Title: Ubiquitylation sites in mouse tibialis anterior muscle after MuRF1 overexpression

MuRF1 (encoded by Trim63) is a muscle-specific E3 ubiquitin ligase whose expression rises in many forms of muscle wasting. In each mouse, one tibialis anterior muscle was electroporated with a plasmid expressing untagged MuRF1 and the opposite muscle with an empty vector. Fourteen days later, ubiquitin-modified peptides were enriched from muscle digests with an antibody against the di-glycine remnant that trypsin leaves on ubiquitylated lysines, then quantified by label-free mass spectrometry.

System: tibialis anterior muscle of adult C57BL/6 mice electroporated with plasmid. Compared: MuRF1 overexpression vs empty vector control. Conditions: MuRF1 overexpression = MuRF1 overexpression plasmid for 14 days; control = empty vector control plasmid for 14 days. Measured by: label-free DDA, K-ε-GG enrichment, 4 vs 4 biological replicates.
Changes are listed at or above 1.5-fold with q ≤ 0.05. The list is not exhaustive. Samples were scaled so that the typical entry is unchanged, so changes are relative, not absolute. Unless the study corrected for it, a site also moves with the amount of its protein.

Of 754 ubiquitylation (GlyGly on lysine) sites tested, 138 were higher and 47 lower in “MuRF1 overexpression” than in “control”.

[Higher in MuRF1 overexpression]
- E3 ubiquitin-protein ligase TRIM63 (Trim63 K255) [Q38HM4] | 40×
- E3 ubiquitin-protein ligase TRIM63 (Trim63 K258) [Q38HM4] | 31×
- Ubiquitin recognition factor in ER-associated degradation protein 1 (Ufd1 K264) [P70362] | 16×
- Titin (Ttn K15756) [A2ASS6] | 14×
- Titin (Ttn K21256) [A2ASS6] | 13×
- Tripartite motif-containing protein 54 (Trim54 K49) [Q9ERP3] | 12×
- Titin (Ttn K28688) [A2ASS6] | 11×
- Sequestosome-1 (Sqstm1 K437) [Q64337] | 7.9×
- Tripartite motif-containing protein 54 (Trim54 K168) [Q9ERP3] | 6.2×
- Tropomyosin alpha-1 chain (Tpm1 K65) [P58771] | 5.6×
- Tropomyosin beta chain (Tpm2 K65) [P58774] | 5.2×
- Myosin regulatory light chain 12B (Myl12b K151) [Q3THE2] | 5×
- Tripartite motif-containing 55 (Trim55 K12) [G3X8Y1] | 4.9×
- Titin (Ttn K21631) [A2ASS6] | 4.5×
- Titin (Ttn K9198) [A2ASS6] | 4.5×
- Proteasome subunit alpha type-6 (Psma6 K102) [Q9QUM9] | 4.4×
- Titin (Ttn K32635) [A2ASS6] | 4.2×
- Titin (Ttn K32104) [A2ASS6] | 4×
- Titin (Ttn K19868) [A2ASS6] | 3.8×
- Titin (Ttn K20174) [A2ASS6] | 3.6×
- Titin (Ttn K26689) [A2ASS6] | 3.5×
- Titin (Ttn K21435) [A2ASS6] | 3.5×
- L-lactate dehydrogenase A chain (Ldha K243) [P06151] | 3.4×
- Nuclear protein localization protein 4 homolog (Nploc4 K545) [P60670] | 3.4×
- Transitional endoplasmic reticulum ATPase (Vcp K18) [Q01853] | 3.4×
- Titin (Ttn K30428) [A2ASS6] | 3.3×
- Kelch-like protein 41 (Klhl41 K583) [A2AUC9] | 3.2×
- Titin (Ttn K13043) [A2ASS6] | 3.1×
- Myosin regulatory light chain 11 (Myl11 K112) [P97457] | 3×
- Tyrosine--tRNA ligase, cytoplasmic (Yars1 K513) [Q91WQ3] | 2.9×
- Titin (Ttn K26599) [A2ASS6] | 2.9×
- Titin (Ttn K28961) [A2ASS6] | 2.7×
- Desmin (Des K308) [P31001] | 2.7×
- Ezrin (Ezr K79) [P26040] | 2.7×
- Triosephosphate isomerase (Tpi1 K142) [P17751] | 2.6×
- Myosin-4 (Myh4 K924) [Q5SX39] | 2.6×
- Myosin regulatory light chain 11 (Myl11 K105) [P97457] | 2.6×
- Desmin (Des K286) [P31001] | 2.5×
- Transitional endoplasmic reticulum ATPase (Vcp K231) [Q01853] | 2.5×
- Transitional endoplasmic reticulum ATPase (Vcp K668) [Q01853] | 2.4×
- Tropomyosin beta chain (Tpm2 K205) [P58774] | 2.4×
- Titin (Ttn K27654) [A2ASS6] | 2.4×
- Myosin light chain 1/3, skeletal muscle isoform (Myl1 K38) [P05977] | 2.3×
- Myosin-4 (Myh4 K869) [Q5SX39] | 2.3×
- Myosin regulatory light chain 11 (Myl11 K92) [P97457] | 2.3×
- Purine nucleoside phosphorylase (Pnp K95) [P23492] | 2.3×
- Myosin-4 (Myh4 K946) [Q5SX39] | 2.2×
- Glucose-6-phosphate isomerase (Gpi K25) [P06745] | 2.2×
- Transitional endoplasmic reticulum ATPase (Vcp K8) [Q01853] | 2.2×
- Glyceraldehyde-3-phosphate dehydrogenase (Gapdh K249) [P16858] | 2.2×
- Beta-enolase (Eno3 K54) [P21550] | 2.2×
- Myosin light chain 1/3, skeletal muscle isoform (Myl1 K183) [P05977] | 2.1×
- Caveolae-associated protein 1 (Cavin1 K172) [O54724] | 2.1×
- Desmin (Des K448) [P31001] | 2.1×
- Titin (Ttn K24965) [A2ASS6] | 2.1×
- Desmin (Des K406) [P31001] | 2×
- Annexin A6 (Anxa6 K81) [P14824] | 2×
- Ubiquitin carboxyl-terminal hydrolase 13 (Usp13 K324) [Q5BKP2] | 2×
- Myomesin 2 (Myom2 K1309) [Q14BI5] | 2×
- Myosin-4 (Myh4 K1001) [Q5SX39] | 1.9×
- Titin (Ttn K27236) [A2ASS6] | 1.9×
- Tropomyosin beta chain (Tpm2 K37) [P58774] | 1.9×
- Alpha-crystallin B chain (Cryab K166) [P23927] | 1.9×
- Desmin (Des K296) [P31001] | 1.9×
- Glycogen phosphorylase, muscle form (Pygm K333) [Q9WUB3] | 1.9×
- Myomesin 2 (Myom2 K1296) [Q14BI5] | 1.9×
- Myosin-1 (Myh1 K1331) [Q5SX40] | 1.9×
- Tropomyosin beta chain (Tpm2 K213) [P58774] | 1.9×
- Nascent polypeptide-associated complex subunit alpha, muscle-specific form (Naca K2072) [P70670] | 1.8×
- Receptor-type tyrosine-protein phosphatase C (Ptprc K776) [P06800] | 1.8×
- Triosephosphate isomerase (Tpi1 K156) [P17751] | 1.8×
- Tropomyosin beta chain (Tpm2 K51) [P58774] | 1.8×
- Myosin-1 (Myh1 K1033) [Q5SX40] | 1.8×
- Myosin-1 (Myh1 K1564) [Q5SX40] | 1.8×
- Myosin-4 (Myh4 K916) [Q5SX39] | 1.8×
- Interferon-induced transmembrane protein 3 (Ifitm3 K24) [Q9CQW9] | 1.8×
- Ubiquitin carboxyl-terminal hydrolase 5 (Usp5 K360) [P56399] | 1.8×
- Myosin-4 (Myh4 K1110) [Q5SX39] | 1.7×
- Myosin-4 (Myh4 K1476) [Q5SX39] | 1.7×
- Ubiquitin-ribosomal protein eS31 fusion protein (Rps27a K63) [P62983] | 1.7×
- Titin (Ttn K27130) [A2ASS6] | 1.6×
- Myosin light chain 1/3, skeletal muscle isoform (Myl1 K118) [P05977] | 1.6×
- Creatine kinase M-type (Ckm K116) [P07310] | 1.6×
- Ubiquitin-like protein ISG15 (Isg15 K141) [Q64339] | 1.6×
- Tropomyosin beta chain (Tpm2 K48) [P58774] | 1.6×
- Myosin light chain 1/3, skeletal muscle isoform (Myl1 K43) [P05977] | 1.6×
- Titin (Ttn K32720) [A2ASS6] | 1.6×
- Tropomyosin beta chain (Tpm2 K149) [P58774] | 1.6×
- Actin, alpha skeletal muscle (Acta1 K52) [P68134] | 1.6×
- Creatine kinase M-type (Ckm K15) [P07310] | 1.5×

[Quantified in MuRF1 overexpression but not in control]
- E3 ubiquitin-protein ligase TRIM63 (Trim63 K46) [Q38HM4] | 4/4 replicates
- E3 ubiquitin-protein ligase TRIM63 (Trim63 K280) [Q38HM4] | 4/4 replicates
- E3 ubiquitin-protein ligase TRIM63 (Trim63 K206) [Q38HM4] | 4/4 replicates
- E3 ubiquitin-protein ligase TRIM63 (Trim63 K297) [Q38HM4] | 4/4 replicates
- E3 ubiquitin-protein ligase TRIM63 (Trim63 K116) [Q38HM4] | 4/4 replicates
- E3 ubiquitin-protein ligase TRIM63 (Trim63 K199) [Q38HM4] | 4/4 replicates
- E3 ubiquitin-protein ligase TRIM63 (Trim63 K212) [Q38HM4] | 4/4 replicates
- E3 ubiquitin-protein ligase TRIM63 (Trim63 K167) [Q38HM4] | 4/4 replicates
- Titin (Ttn K24128) [A2ASS6] | 4/4 replicates
- E3 ubiquitin-protein ligase TRIM63 (Trim63 K224) [Q38HM4] | 4/4 replicates
- Titin (Ttn K18690) [A2ASS6] | 4/4 replicates
- E3 ubiquitin-protein ligase TRIM63 (Trim63 K123) [Q38HM4] | 4/4 replicates
- Tripartite motif-containing protein 54 (Trim54 K8) [Q9ERP3] | 4/4 replicates
- Titin (Ttn K21944) [A2ASS6] | 4/4 replicates
- E3 ubiquitin-protein ligase TRIM63 (Trim63 K223) [Q38HM4] | 4/4 replicates
- E3 ubiquitin-protein ligase TRIM63 (Trim63 K106) [Q38HM4] | 4/4 replicates
- Tripartite motif-containing protein 54 (Trim54 K262) [Q9ERP3] | 4/4 replicates
- E3 ubiquitin-protein ligase TRIM63 (Trim63 K129) [Q38HM4] | 4/4 replicates
- Titin (Ttn K17063) [A2ASS6] | 4/4 replicates
- Tripartite motif-containing 55 (Trim55 K8) [G3X8Y1] | 4/4 replicates
- Titin (Ttn K24530) [A2ASS6] | 4/4 replicates
- Titin (Ttn K24505) [A2ASS6] | 4/4 replicates
- Titin (Ttn K26850) [A2ASS6] | 4/4 replicates
- Kelch-like protein 31 (Klhl31 K12) [Q8BWA5] | 4/4 replicates
- Titin (Ttn K25773) [A2ASS6] | 4/4 replicates
- E3 ubiquitin-protein ligase TRIM63 (Trim63 K238) [Q38HM4] | 4/4 replicates
- Ubiquitin carboxyl-terminal hydrolase 13 (Usp13 K638) [Q5BKP2] | 4/4 replicates
- Titin (Ttn K26814) [A2ASS6] | 4/4 replicates
- Tripartite motif-containing protein 54 (Trim54 K295) [Q9ERP3] | 4/4 replicates
- Titin (Ttn K27751) [A2ASS6] | 4/4 replicates
- Titin (Ttn K27460) [A2ASS6] | 4/4 replicates
- E3 ubiquitin/ISG15 ligase TRIM25 (Trim25 K300) [Q61510] | 4/4 replicates
- Titin (Ttn K19472) [A2ASS6] | 4/4 replicates
- Ubiquitin carboxyl-terminal hydrolase isozyme L1 (Uchl1 K4) [Q9R0P9] | 4/4 replicates
- 14-3-3 protein epsilon (Ywhae K106) [P62259] | 4/4 replicates
- Titin (Ttn K26832) [A2ASS6] | 4/4 replicates
- Titin (Ttn K18085) [A2ASS6] | 4/4 replicates
- Tripartite motif-containing protein 54 (Trim54 K210) [Q9ERP3] | 4/4 replicates
- Titin (Ttn K20495) [A2ASS6] | 4/4 replicates
- Ubiquitin carboxyl-terminal hydrolase 5 (Usp5 K20) [P56399] | 4/4 replicates
- Titin (Ttn K20543) [A2ASS6] | 4/4 replicates
- Annexin A6 (Anxa6 K377) [P14824] | 4/4 replicates
- Tripartite motif-containing protein 54 (Trim54 K289) [Q9ERP3] | 4/4 replicates
- Titin (Ttn K21458) [A2ASS6] | 4/4 replicates
- Desmin (Des K298) [P31001] | 4/4 replicates
- Desmin (Des K108) [P31001] | 4/4 replicates
- Titin (Ttn K24925) [A2ASS6] | 4/4 replicates
- Titin (Ttn K18590) [A2ASS6] | 4/4 replicates

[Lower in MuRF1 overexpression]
- Histone H2AX (H2ax K120) [P27661] | 4.9×
- Sarcoplasmic/endoplasmic reticulum calcium ATPase 1 (Atp2a1 K365) [Q8R429] | 3.8×
- Fatty acid CoA ligase Acsl3 (Acsl3 K96) [Q9CZW4] | 3.5×
- Titin (Ttn K17325) [A2ASS6] | 3.4×
- Sarcoplasmic/endoplasmic reticulum calcium ATPase 1 (Atp2a1 K511) [Q8R429] | 3.3×
- Large ribosomal subunit protein uL1 (Rpl10a K156 and/or K160) [P53026] | 3.1×
- Sarcoplasmic/endoplasmic reticulum calcium ATPase 1 (Atp2a1 K713) [Q8R429] | 2.8×
- UTP--glucose-1-phosphate uridylyltransferase (Ugp2 K124) [Q91ZJ5] | 2.7×
- Sarcoplasmic/endoplasmic reticulum calcium ATPase 1 (Atp2a1 K128) [Q8R429] | 2.7×
- Titin (Ttn K30276) [A2ASS6] | 2.7×
- Titin (Ttn K19272) [A2ASS6] | 2.5×
- Titin (Ttn K18667) [A2ASS6] | 2.4×
- [F-actin]-monooxygenase MICAL3 (Mical3 K1832) [Q8CJ19] | 2.3×
- Titin (Ttn K16407) [A2ASS6] | 2.2×
- Myosin-4 (Myh4 K723) [Q5SX39] | 2.2×
- Sarcoplasmic/endoplasmic reticulum calcium ATPase 1 (Atp2a1 K397) [Q8R429] | 2.1×
- Sarcoplasmic/endoplasmic reticulum calcium ATPase 1 (Atp2a1 K686) [Q8R429] | 2.1×
- Sarcoplasmic/endoplasmic reticulum calcium ATPase 1 (Atp2a1 K7) [Q8R429] | 2×
- Titin (Ttn K2119) [A2ASS6] | 2×
- Myomesin 2 (Myom2 K324) [Q14BI5] | 2×
- Titin (Ttn K32158) [A2ASS6] | 1.9×
- Reticulon-2 (Rtn2 K467) [O70622] | 1.8×
- Titin (Ttn K23383) [A2ASS6] | 1.8×
- Myosin-2 (Myh2 K44) [G3UW82] | 1.8×
- Sarcoplasmic/endoplasmic reticulum calcium ATPase 1 (Atp2a1 K572) [Q8R429] | 1.8×
- Myomesin 2 (Myom2 K625) [Q14BI5] | 1.8×
- Myosin-4 (Myh4 K639) [Q5SX39] | 1.8×
- Myosin-4 (Myh4 K661) [Q5SX39] | 1.8×
- Zinc finger protein 157 (Zfp157 K189) [Q6PCM4] | 1.7×
- Myomesin 2 (Myom2 K548) [Q14BI5] | 1.7×
- Pyruvate kinase PKM (Pkm K206) [P52480] | 1.7×
- Sarcoplasmic/endoplasmic reticulum calcium ATPase 1 (Atp2a1 K252) [Q8R429] | 1.7×
- Titin (Ttn K22101) [A2ASS6] | 1.7×
- Titin (Ttn K15315) [A2ASS6] | 1.7×
- Junctophilin-1 (Jph1 K91) [Q9ET80] | 1.7×
- Ubiquitin-conjugating enzyme E2 L3 (Ube2l3 K20) [P68037] | 1.6×
- Titin (Ttn K1328) [A2ASS6] | 1.6×
- Troponin C, skeletal muscle (Tnnc2 K141) [P20801] | 1.6×
- Myosin-binding protein C, slow-type (Mybpc1 K182) [D3YU50] | 1.6×
- Myosin-binding protein C, fast-type (Mybpc2 K223) [Q5XKE0] | 1.6×
- Myosin light chain 1/3, skeletal muscle isoform (Myl1 K26) [P05977] | 1.6×
- Titin (Ttn K30408) [A2ASS6] | 1.6×
- Fructose-bisphosphate aldolase A (Aldoa K111) [P05064] | 1.6×
- Beta-enolase (Eno3 K60) [P21550] | 1.6×
- Alpha-actinin-3 (Actn3 K600) [O88990] | 1.6×
- NADP-dependent malic enzyme (Me1 K476) [P06801] | 1.5×
- Myosin-4 (Myh4 K73) [Q5SX39] | 1.5×

The strongest increases are on lysines of MuRF1 itself, which partly reflects the overexpressed ligase; its relatives MuRF3 (Trim54) and MuRF2 (Trim55) also gain sites. Other gains are on titin, tropomyosins, myosin light chains, p62 (Sqstm1), and VCP together with its cofactors Ufd1 and Nploc4. Site intensities were not corrected for protein abundance, so a change can reflect more or less of the protein as well as altered modification, and the very many titin sites partly reflect its size; several sites on SERCA1 (Atp2a1) fall.